# Small molecules in spent medium of a Paenibacillus soil isolate grown on Avena plant exudates

A Paenibacillus isolate, a Gram-positive spore-forming soil bacterium, was grown in exudates collected from Avena (wild oat) plants. The spent medium was then analysed by untargeted LC-MS/MS to see how the bacterium takes up and alters exudate compounds. Since the growth medium is plant exudate, any compound listed could come from the plant, the bacterium, or both.

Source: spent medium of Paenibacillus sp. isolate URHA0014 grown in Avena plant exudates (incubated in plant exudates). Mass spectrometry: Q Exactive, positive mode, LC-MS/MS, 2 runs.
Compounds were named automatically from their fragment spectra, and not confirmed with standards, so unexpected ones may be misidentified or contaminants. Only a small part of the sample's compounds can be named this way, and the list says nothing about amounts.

- 5,6-Dihydrothymine: identified in 2 of 2 runs
- Kynurenine: identified in 1 of 2 runs
- N-Acetylglutamic acid: identified in 1 of 2 runs
- N6-Threonylcarbamoyladenosine: identified in 1 of 2 runs

5,6-Dihydrothymine is an intermediate in reductive pyrimidine breakdown, and kynurenine is a product of tryptophan catabolism. N6-threonylcarbamoyladenosine is a modified nucleoside found in tRNA, and it can be released as RNA turns over. These identifications rest on spectral library matches and should be treated as tentative.